TCDM_06747 (Uncharacterized protein), Trypanosoma cruzi [V5BBE5]

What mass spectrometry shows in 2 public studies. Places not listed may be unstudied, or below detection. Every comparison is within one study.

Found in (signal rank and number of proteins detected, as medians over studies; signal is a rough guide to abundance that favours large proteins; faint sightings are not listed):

cultured cells; #620 of 3400 (2 studies, 370 to 870)
cultured cells (Trypanosoma cruzi with Rattus norvegicus); #1400 of 3100 (1 study)

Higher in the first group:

metacyclic trypomastigotes vs epimastigotes [Trypanosoma cruzi Sylvio X10 metacyclic trypomastigotes purified from culture vs Trypanosoma cruzi Sylvio X10 epimastigotes from axenic culture]: 2.3-fold (n=4)